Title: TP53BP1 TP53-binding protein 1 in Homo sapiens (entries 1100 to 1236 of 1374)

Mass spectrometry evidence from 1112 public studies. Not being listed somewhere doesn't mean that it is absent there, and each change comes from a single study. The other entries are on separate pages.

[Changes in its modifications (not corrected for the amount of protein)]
S265 phosphorylation (Q12888): calcium ionophore-derived EVs (30 min) vs PBS — human HMEC-1 microvascular endothelial cells — 1.6-fold higher (n=3)
S265 phosphorylation (Q12888): cisplatin for 24 h vs untreated, V5-CT45 cells — human OVCAR5 ovarian cancer cells — 1.8-fold lower (n=4)
S265 phosphorylation (Q12888): copanlisib (24 h) vs vehicle control (24 h) — human pancreatic ductal adenocarcinoma cells — 1.9-fold higher (n=3)
S265 phosphorylation (Q12888): copanlisib plus subasumstat (24 h) vs vehicle control (24 h) — human pancreatic ductal adenocarcinoma cells — 1.9-fold higher (n=3)
S265 phosphorylation (Q12888): DYRK1A(WT)-SFB overexpression vs parental — human RPE-1 retinal pigment epithelial cells — 1.6-fold higher (n=4)
S265 phosphorylation (Q12888): kinase-dead DYRK1A(K188R)-SFB vs wild-type DYRK1A-SFB overexpression — human RPE-1 retinal pigment epithelial cells — 1.6-fold lower (n=4)
S265 phosphorylation (Q12888): 4 days vs 0 min of differentiation — human pluripotent stem cells differentiating into cerebral organoids — 1.5-fold higher (n=4)
S265 phosphorylation (Q12888): 8 days vs 0 min of differentiation — human pluripotent stem cells differentiating into cerebral organoids — 2-fold higher (n=4)
S265 phosphorylation (Q12888): LB-100 (4 µM, 12 h) vs untreated — human SW-480 colorectal adenocarcinoma cells — 1.5-fold lower (n=4)
S265 phosphorylation (Q12888): 10 µM ALGERNON (72 h) vs untreated — human U251 glioblastoma cells — 2.6-fold lower (n=4)
S280 phosphorylation (Q12888): 10% serum (10 min) vs untreated — human cardiac myocytes (HCM) in culture — 3.8-fold lower (n=4)
S280 phosphorylation (Q12888): 10% serum (10 min) vs untreated — human ML-1 cells — 5.2-fold lower (n=4)
S280 phosphorylation (Q12888): copanlisib plus subasumstat (24 h) vs vehicle control (24 h) — human pancreatic ductal adenocarcinoma cells — 2.1-fold higher (n=3)
S280 phosphorylation (Q12888): 2 µM rosiglitazone vs solvent control — differentiated human SGBS adipocytes at day 12 — 2.6-fold lower (n=4)
S287 phosphorylation (Q12888): 2 µM rosiglitazone vs solvent control — differentiated human SGBS adipocytes at day 12 — 2.6-fold lower (n=4)
S294 phosphorylation (Q12888): activation for 6 h vs unstimulated — human Jurkat T cells — 2.9-fold lower (n=3)
S294 phosphorylation (Q12888): copanlisib (24 h) vs vehicle control (24 h) — human pancreatic ductal adenocarcinoma cells — 1.9-fold higher (n=3)
S294 phosphorylation (Q12888): copanlisib plus subasumstat (24 h) vs vehicle control (24 h) — human pancreatic ductal adenocarcinoma cells — 1.8-fold higher (n=3)
S294 phosphorylation (Q12888): 2 µM rosiglitazone vs solvent control — differentiated human SGBS adipocytes at day 12 — 5.1-fold higher (n=4)
S294 phosphorylation (Q12888): differentiated adipocytes (solvent) vs preadipocytes — differentiated human SGBS adipocytes at day 12 vs human SGBS preadipocytes — 3.5-fold lower (n=4)
S294 phosphorylation (Q12888): 4 days vs 0 min of differentiation — human pluripotent stem cells differentiating into cerebral organoids — 1.9-fold higher (n=4)
S294 phosphorylation (Q12888): 8 days vs 0 min of differentiation — human pluripotent stem cells differentiating into cerebral organoids — 2.2-fold higher (n=4)
S294 phosphorylation (Q12888): 10 µM ALGERNON (72 h) vs untreated — human U251 glioblastoma cells — 1.8-fold lower (n=4)
S301 phosphorylation (Q12888): cisplatin for 24 h vs untreated, V5 control cells — human OVCAR5 ovarian cancer cells — 2.3-fold higher (n=4)
S301 phosphorylation (Q12888): cisplatin for 24 h vs untreated, V5-CT45 cells — human OVCAR5 ovarian cancer cells — 3-fold higher (n=4)
S301 phosphorylation (Q12888): copanlisib plus subasumstat (24 h) vs vehicle control (24 h) — human pancreatic ductal adenocarcinoma cells — 1.7-fold higher (n=3)
S301 phosphorylation (Q12888): 10 µM ALGERNON (72 h) vs untreated — human U251 glioblastoma cells — 2.1-fold lower (n=4)
S310 phosphorylation (Q12888): cisplatin for 24 h vs untreated, V5-CT45 cells — human OVCAR5 ovarian cancer cells — quantified only in CT45 cisplatin 24h (n=4)
S315 phosphorylation (Q12888): cisplatin for 24 h vs untreated, V5-CT45 cells — human OVCAR5 ovarian cancer cells — 2.2-fold higher (n=4)
S316 phosphorylation (Q12888): cisplatin for 24 h vs untreated, V5 control cells — human OVCAR5 ovarian cancer cells — 3.9-fold lower (n=4)
S316 phosphorylation (Q12888): cisplatin for 24 h vs untreated, V5-CT45 cells — human OVCAR5 ovarian cancer cells — 2.4-fold lower (n=4)
S316 phosphorylation (Q12888): DYRK1B-SFB overexpression (doxycycline, 36 h) vs DYRK1B control line — human RPE1 epithelial cells — 1.6-fold lower (n=2)
S360 phosphorylation (Q12888): 10% serum (10 min) vs untreated — human DLD-1 cells — 2.4-fold higher (n=4)
S366 phosphorylation (Q12888): 30 min anti-IgM stimulation vs unstimulated, both with DMSO solvent — human BL-2 Burkitt lymphoma cells — 1.6-fold higher (n=2)
S366 phosphorylation (Q12888): 10% serum (10 min) vs untreated — human BT-474 cells — 2.1-fold higher (n=4)
S366 phosphorylation (Q12888): 10% serum (10 min) vs untreated — human cardiac myocytes (HCM) in culture — 1.6-fold higher (n=4)
S366 phosphorylation (Q12888): bFGF (50 ng/ml, 5 min) vs PBS, both with Prostetin pretreatment — human D425 medulloblastoma cells — 1.4-fold higher (n=3)
S366 phosphorylation (Q12888): 10% serum (10 min) vs untreated — human DLD-1 cells — 2.3-fold higher (n=4)
S366 phosphorylation (Q12888): 10% serum (10 min) vs untreated — human HaCaT cells — 1.7-fold higher (n=4)
S366 phosphorylation (Q12888): Salmonella infection (30 min) vs uninfected — human HCT116 cells — 1.8-fold higher (n=3)
S366 phosphorylation (Q12888): FGF4 (1 h) vs untreated — human MCF-7 breast cancer cells — 3.1-fold higher (n=3)
S366 phosphorylation (Q12888): cisplatin for 24 h vs untreated, V5-CT45 cells — human OVCAR5 ovarian cancer cells — 1.7-fold higher (n=4)
S366 phosphorylation (Q12888): vvDD-IL2 vaccinia virus infection vs mock — human PANC-1 pancreatic carcinoma cells — 1.5-fold higher (n=4)
S366 phosphorylation (Q12888): okadaic acid vs untreated — human retinal pigment epithelial cells — 1.4-fold higher (n=3)
S366 phosphorylation (Q12888): 2 µM rosiglitazone vs solvent control — differentiated human SGBS adipocytes at day 12 — quantified only in rosiglitazone (n=4)
S366 phosphorylation (Q12888): SCF (8 min) vs untreated — human skin-derived mast cells cultured from skin — 5.2-fold higher (n=3)
S366 phosphorylation (Q12888): SCF (30 min) vs untreated — human skin-derived mast cells cultured from skin — 6.4-fold higher (n=3)
S366 phosphorylation (Q12888): SCF (8 min) vs untreated — human skin-derived mast cells cultured from foreskin tissue — 6.2-fold higher (n=3)
S366 phosphorylation (Q12888): SCF (30 min) vs untreated — human skin-derived mast cells cultured from foreskin tissue — 6.4-fold higher (n=3)
S366 phosphorylation (Q12888): 8 days vs 0 min of differentiation — human pluripotent stem cells differentiating into cerebral organoids — 1.5-fold higher (n=4)
S366 phosphorylation (Q12888): hypoxia and glucose deprivation vs normoxia and glucose-replete — human T24 bladder cancer cells — 1.9-fold lower (n=3)
S366 phosphorylation (Q12888): trametinib (1 µM, 2 h) vs DMSO — human WM239a melanoma cells stably expressing BRAF V600E — 2.6-fold lower (n=4)
S380 phosphorylation (Q12888): CT45 siRNA vs control siRNA, carboplatin — human 59M ovarian cancer cells — 2.7-fold lower (n=4)
S380 phosphorylation (Q12888): activation for 6 h vs unstimulated — human Jurkat T cells — 1.6-fold higher (n=3)
S380 phosphorylation (Q12888): DYRK1A(WT)-SFB overexpression vs parental — human RPE-1 retinal pigment epithelial cells — 1.4-fold higher (n=4)
S380 phosphorylation (Q12888): kinase-dead DYRK1A(K188R)-SFB vs wild-type DYRK1A-SFB overexpression — human RPE-1 retinal pigment epithelial cells — 1.5-fold lower (n=4)
S380 phosphorylation (Q12888): 2 µM rosiglitazone vs solvent control — differentiated human SGBS adipocytes at day 12 — 1.5-fold lower (n=4)
S380 phosphorylation (Q12888): 8 days vs 0 min of differentiation — human pluripotent stem cells differentiating into cerebral organoids — 1.7-fold higher (n=4)
S395 phosphorylation (Q12888): 30 min anti-IgM stimulation vs unstimulated, both with DMSO solvent — human BL-2 Burkitt lymphoma cells — 1.3-fold higher (n=2)
S395 phosphorylation (Q12888): Salmonella infection (30 min) vs uninfected — human HCT116 cells — 2.2-fold higher (n=3)
S395 phosphorylation (Q12888): Salmonella infection for 2 h vs 30 min — human HCT116 cells — 1.7-fold lower (n=3)
S395 phosphorylation (Q12888): cisplatin for 24 h vs untreated, V5-CT45 cells — human OVCAR5 ovarian cancer cells — 1.6-fold higher (n=4)
S398 phosphorylation (Q12888): SARS-CoV-2 infection (24 h) vs mock — human A549-ACE2 cells — 2.2-fold lower (n=3)
S398 phosphorylation (Q12888): DYRK1A(WT)-SFB overexpression vs parental — human RPE-1 retinal pigment epithelial cells — 2.4-fold lower (n=4)
S398 phosphorylation (Q12888): kinase-dead DYRK1A(K188R)-SFB vs wild-type DYRK1A-SFB overexpression — human RPE-1 retinal pigment epithelial cells — 2.4-fold higher (n=4)
S500 phosphorylation (Q12888): vvDD-IL2 vaccinia virus infection vs mock — human PANC-1 pancreatic carcinoma cells — 1.4-fold higher (n=4)
S500 phosphorylation (Q12888): USP7 inhibitor (2 h) vs untreated — human retinal pigment epithelial cells — 2-fold lower (n=3)
S500 phosphorylation (Q12888): USP7 inhibitor (4 h) vs untreated — human retinal pigment epithelial cells — 2.1-fold lower (n=2)
S500 phosphorylation (Q12888): okadaic acid vs untreated — human retinal pigment epithelial cells — 1.6-fold lower (n=3)
S500 phosphorylation (Q12888): 8 days vs 0 min of differentiation — human pluripotent stem cells differentiating into cerebral organoids — 1.6-fold higher (n=4)
S500 phosphorylation (Q12888): LB-100 (4 µM, 12 h) vs untreated — human SW-480 colorectal adenocarcinoma cells — 1.8-fold lower (n=4)
S507 phosphorylation (Q12888): 30 min anti-IgM stimulation vs unstimulated, both with DMSO solvent — human BL-2 Burkitt lymphoma cells — 1.4-fold higher (n=2)
S507 phosphorylation (Q12888): 10% serum (10 min) vs untreated — human cardiac myocytes (HCM) in culture — 4.1-fold higher (n=4)
S518 phosphorylation (Q12888): 10% serum (10 min) vs untreated — human cardiac myocytes (HCM) in culture — 3.7-fold higher (n=4)
S518 phosphorylation (Q12888): 10% serum (10 min) vs untreated — human HaCaT cells — 370-fold higher (n=4)
S518 phosphorylation (Q12888): 10% serum (10 min) vs untreated — human ML-1 cells — 3.6-fold higher (n=4)
S518 phosphorylation (Q12888): USP7 inhibitor (2 h) vs untreated — human retinal pigment epithelial cells — 4.5-fold lower (n=3)
S518 phosphorylation (Q12888): USP7 inhibitor (4 h) vs untreated — human retinal pigment epithelial cells — 4.4-fold lower (n=2)
S518 phosphorylation (Q12888): okadaic acid vs untreated — human retinal pigment epithelial cells — 2.1-fold lower (n=3)
S523 phosphorylation (Q12888): vvDD-IL2 vaccinia virus infection vs mock — human PANC-1 pancreatic carcinoma cells — 1.3-fold higher (n=4)
S523 phosphorylation (Q12888): okadaic acid vs untreated — human retinal pigment epithelial cells — 1.5-fold lower (n=3)
S523 phosphorylation (Q12888): kinase-dead DYRK1A(K188R)-SFB vs wild-type DYRK1A-SFB overexpression — human RPE-1 retinal pigment epithelial cells — 1.4-fold higher (n=4)
S523 phosphorylation (Q12888): 2 µM rosiglitazone vs solvent control — differentiated human SGBS adipocytes at day 12 — 2.8-fold lower (n=4)
S523 phosphorylation (Q12888): 8 days vs 0 min of differentiation — human pluripotent stem cells differentiating into cerebral organoids — 1.7-fold higher (n=4)
S523 phosphorylation (Q12888): 10 µM ALGERNON (72 h) vs untreated — human U251 glioblastoma cells — 2.9-fold lower (n=4)
S525 phosphorylation (Q12888): MRTX1257 (24 h) vs DMSO — human NCI-H358 lung cancer cells — 1.6-fold higher (n=4)
S525 phosphorylation (Q12888): MRTX1257 (24 h) vs DMSO — human MIA PaCa-2 pancreatic cancer cells — 1.5-fold higher (n=4)
S525 phosphorylation (Q12888): SCF (8 min) vs untreated — human skin-derived mast cells cultured from skin — 4.5-fold lower (n=3)
S525 phosphorylation (Q12888): 4 days vs 0 min of differentiation — human pluripotent stem cells differentiating into cerebral organoids — 1.5-fold higher (n=4)
S525 phosphorylation (Q12888): 8 days vs 0 min of differentiation — human pluripotent stem cells differentiating into cerebral organoids — 1.9-fold higher (n=4)
S525 phosphorylation (Q12888): MRTX1257 (24 h) vs DMSO — human SW837 colorectal cancer cells — 1.3-fold higher (n=4)
S525 phosphorylation (Q12888): MRTX1257 (72 h) vs DMSO — human SW837 colorectal cancer cells — 1.4-fold higher (n=4)
S525 phosphorylation (Q12888): 10 µM ALGERNON (72 h) vs untreated — human U251 glioblastoma cells — 2-fold lower (n=4)
S532 phosphorylation (Q12888): vvDD-IL2 vaccinia virus infection vs mock — human PANC-1 pancreatic carcinoma cells — 1.7-fold higher (n=4)
S552 phosphorylation (Q12888): copanlisib plus subasumstat (24 h) vs vehicle control (24 h) — human pancreatic ductal adenocarcinoma cells — 1.5-fold higher (n=3)
S552 phosphorylation (Q12888): GLP-1 (100 nM) vs buffer with 10 mM glucose — human pancreatic islets from an organ donor — 2-fold lower (n=4)
S552 phosphorylation (Q12888): okadaic acid vs untreated — human retinal pigment epithelial cells — 1.4-fold lower (n=3)
S552 phosphorylation (Q12888): DYRK1A(WT)-SFB overexpression vs parental — human RPE-1 retinal pigment epithelial cells — 1.3-fold higher (n=4)
S552 phosphorylation (Q12888): kinase-dead DYRK1A(K188R)-SFB vs wild-type DYRK1A-SFB overexpression — human RPE-1 retinal pigment epithelial cells — 1.4-fold lower (n=4)
S552 phosphorylation (Q12888): 4 days vs 0 min of differentiation — human pluripotent stem cells differentiating into cerebral organoids — 1.8-fold higher (n=4)
S552 phosphorylation (Q12888): 8 days vs 0 min of differentiation — human pluripotent stem cells differentiating into cerebral organoids — 1.9-fold higher (n=4)
S552 phosphorylation (Q12888): LB-100 (4 µM, 12 h) vs untreated — human SW-480 colorectal adenocarcinoma cells — 1.6-fold lower (n=4)
S566 phosphorylation (Q12888): okadaic acid vs untreated — human retinal pigment epithelial cells — 3.4-fold higher (n=3)
S566 phosphorylation (Q12888): 4 days vs 0 min of differentiation — human pluripotent stem cells differentiating into cerebral organoids — 1.3-fold higher (n=4)
S566 phosphorylation (Q12888): 8 days vs 0 min of differentiation — human pluripotent stem cells differentiating into cerebral organoids — 1.3-fold higher (n=4)
S580 phosphorylation (Q12888): MRTX1257 (24 h) vs DMSO — human NCI-H358 lung cancer cells — 1.4-fold higher (n=4)
S580 phosphorylation (Q12888): ionizing irradiation vs untreated, urea lysis — human U2OS osteosarcoma cells — 2.2-fold higher (n=3)
S598 phosphorylation (Q12888): okadaic acid vs untreated — human retinal pigment epithelial cells — 3.3-fold higher (n=3)
S630 phosphorylation (Q12888): 10% serum (10 min) vs untreated — human cardiac myocytes (HCM) in culture — 2.2-fold lower (n=4)
S630 phosphorylation (Q12888): 10% serum (10 min) vs untreated — human DLD-1 cells — 2-fold lower (n=4)
S630 phosphorylation (Q12888): 10% serum (10 min) vs untreated — human HaCaT cells — 2-fold lower (n=4)
S630 phosphorylation (Q12888): copanlisib (24 h) vs vehicle control (24 h) — human pancreatic ductal adenocarcinoma cells — 1.8-fold higher (n=3)
S630 phosphorylation (Q12888): copanlisib plus subasumstat (24 h) vs vehicle control (24 h) — human pancreatic ductal adenocarcinoma cells — 1.6-fold higher (n=3)
S630 phosphorylation (Q12888): hypoxia and glucose deprivation vs normoxia and glucose-replete — human T24 bladder cancer cells — 3.8-fold higher (n=3)
S630 phosphorylation (Q12888): ionizing irradiation vs untreated, RNA-Bee lysis — human U2OS osteosarcoma cells — 4.1-fold lower (n=3)
S635 phosphorylation (Q12888): copanlisib plus subasumstat (24 h) vs vehicle control (24 h) — human pancreatic ductal adenocarcinoma cells — 1.6-fold higher (n=3)
S639 phosphorylation (Q12888): copanlisib plus subasumstat (24 h) vs vehicle control (24 h) — human pancreatic ductal adenocarcinoma cells — 1.6-fold higher (n=3)
S639 phosphorylation (Q12888): SCF (30 min) vs untreated — human skin-derived mast cells cultured from skin — 2.3-fold higher (n=3)
S639 phosphorylation (Q12888): SCF (30 min) vs untreated — human skin-derived mast cells cultured from foreskin tissue — 2.3-fold higher (n=3)
S639 and/or S640 phosphorylation (Q12888): cisplatin for 24 h vs untreated, V5 control cells — human OVCAR5 ovarian cancer cells — 1.8-fold higher (n=4)
S640 phosphorylation (Q12888): MRTX1257 (24 h) vs DMSO — human NCI-H358 lung cancer cells — 1.4-fold higher (n=4)
S640 phosphorylation (Q12888): copanlisib plus subasumstat (24 h) vs vehicle control (24 h) — human pancreatic ductal adenocarcinoma cells — 1.6-fold higher (n=3)
S640 phosphorylation (Q12888): SCF (30 min) vs untreated — human skin-derived mast cells cultured from skin — quantified only in SCF 30 min (n=3)
S640 phosphorylation (Q12888): SCF (30 min) vs untreated — human skin-derived mast cells cultured from foreskin tissue — quantified only in SCF 30 min (n=3)
S640 phosphorylation (Q12888): MRTX1257 (24 h) vs DMSO — human SW837 colorectal cancer cells — 1.5-fold higher (n=4)
S640 phosphorylation (Q12888): MRTX1257 (72 h) vs DMSO — human SW837 colorectal cancer cells — 1.7-fold higher (n=4)
S659 phosphorylation (Q12888): 10 µM ALGERNON (72 h) vs untreated — human U251 glioblastoma cells — 1.8-fold lower (n=4)
S660 phosphorylation (Q12888): 10 µM ALGERNON (72 h) vs untreated — human U251 glioblastoma cells — 1.8-fold lower (n=4)
S662 phosphorylation (Q12888): 10 µM ALGERNON (72 h) vs untreated — human U251 glioblastoma cells — 1.8-fold lower (n=4)
S674 phosphorylation (Q12888): copanlisib plus subasumstat (24 h) vs vehicle control (24 h) — human pancreatic ductal adenocarcinoma cells — 2.1-fold higher (n=3)
S674 phosphorylation (Q12888): hypoxia and glucose deprivation vs normoxia and glucose-replete — human T24 bladder cancer cells — 3.2-fold lower (n=3)
S674 phosphorylation (Q12888): 10 µM ALGERNON (72 h) vs untreated — human U251 glioblastoma cells — 1.9-fold lower (n=4)
S727 phosphorylation (Q12888): 10% serum (10 min) vs untreated — human cardiac myocytes (HCM) in culture — 1.8-fold lower (n=4)
S765 phosphorylation (Q12888): 8 days vs 0 min of differentiation — human pluripotent stem cells differentiating into cerebral organoids — 1.6-fold higher (n=4)
S771 phosphorylation (Q12888): MRTX1257 (24 h) vs DMSO — human MIA PaCa-2 pancreatic cancer cells — 1.7-fold lower (n=4)
S771 phosphorylation (Q12888): USP7 inhibitor (2 h) vs untreated — human retinal pigment epithelial cells — 2.1-fold lower (n=3)
S771 phosphorylation (Q12888): USP7 inhibitor (4 h) vs untreated — human retinal pigment epithelial cells — 1.8-fold lower (n=2)